nudt9 (ADP-ribose pyrophosphatase, mitochondrial), Danio rerio

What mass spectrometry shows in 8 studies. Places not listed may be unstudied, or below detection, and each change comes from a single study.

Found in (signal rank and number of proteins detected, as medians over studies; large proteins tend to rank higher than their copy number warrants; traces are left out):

- eye [#740 of 2700 (1 study)]
- PAC2 cells [#1400 of 6400 (1 study)]
- sperm [#2000 of 4700 (1 study)]
- ventricle [#2500 of 5000 (1 study)]
- atrium [#2700 of 5300 (1 study)]
- liver [#2600 of 5200 (1 study)]
- embryo [#2300 of 3800 (1 study)]
- larval trunk [#3800 of 5700 (1 study)]

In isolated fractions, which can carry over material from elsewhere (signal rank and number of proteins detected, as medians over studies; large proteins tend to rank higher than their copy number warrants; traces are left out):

- lens, nucleus [#160 of 1500 (1 study)]
- lens, cortex [#230 of 1600 (1 study)]